Rattus norvegicus Mrpl9, Large ribosomal subunit protein bL9m

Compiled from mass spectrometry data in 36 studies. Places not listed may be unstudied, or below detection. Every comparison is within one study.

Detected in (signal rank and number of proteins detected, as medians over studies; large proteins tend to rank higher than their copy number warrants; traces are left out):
kidney tubules — #1300 of 5900 (1 study)
atrial cardiomyocytes — #1300 of 4400 (1 study)
INS-1E cells — #2000 of 10000 (1 study)
R28 cells — #1300 of 4200 (1 study)
heart left ventricle — #1200 of 3400 (3 studies, 1100 to 1800)
left ventricle — #1600 of 5400 (1 study)
spermatocytes — #1500 of 4300 (1 study)
kidney — #1900 of 7300 (3 studies, 1600 to 2100)
right ventricle — #1800 of 5300 (1 study)
glomerulus — #2000 of 6200 (1 study)
heart — #1800 of 4500 (6 studies, 1400 to 2400)
NR8383 cells — #2200 of 6000 (1 study)
right atrium — #2200 of 5700 (1 study)
bone marrow mesenchymal stromal cells — #2500 of 7300 (1 study)
heart ventricle — #1400 of 2100 (1 study)
Sertoli cells — #2000 of 4400 (1 study)
INS-1 832/13 cells — #1700 of 3200 (1 study)
cardiomyocytes — #2100 of 4700 (2 studies, 1700 to 2500)
skeletal muscle — #1800 of 3400 (1 study)
spermatids — #2000 of 4200 (1 study)
left atrium — #2500 of 5600 (1 study)
INS-1 cells — #2400 of 5000 (1 study)
heart primordium — #3000 of 7200 (1 study)
frontal cortex — #2900 of 6700 (1 study)
primitive heart tube — #3100 of 7100 (1 study)
lateral septum — #2300 of 3800 (1 study)
hippocampus — #3600 of 8500 (2 studies, 3000 to 4200)
spinal cord — #3200 of 6600 (3 studies, 2200 to 4600)
testis — #3000 of 5600 (1 study)
brain — #3300 of 6100 (2 studies, 2400 to 4100)
neurointermediate lobe of pituitary — #3600 of 7400 (2 studies, 2700 to 4600)
cultured neuronal cells — #3600 of 6300 (1 study)

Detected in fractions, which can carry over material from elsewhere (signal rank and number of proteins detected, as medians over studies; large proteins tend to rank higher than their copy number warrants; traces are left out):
INS-1E cells, membranes — #970 of 9300 (1 study)
INS-1E cells, nucleus — #1800 of 9300 (1 study)

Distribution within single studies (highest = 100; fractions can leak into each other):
left ventricle 100, right ventricle 74, right atrium 52, left atrium 40
kidney 100, skeletal muscle 97, testis 55, lung 24
fractions of INS-1E cells: membranes 100, nucleus 52, whole 41

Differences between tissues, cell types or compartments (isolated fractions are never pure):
Rattus norvegicus INS-1E cells; membrane fraction vs total lysate: 1.9× higher (n=3)
heart tissue of rats; left atrium vs left ventricle: 2.4× lower (n=3)
Rattus norvegicus; lung vs kidney: 4.3× lower (n=4)
Rattus norvegicus; testis vs kidney: 1.7× lower (n=4)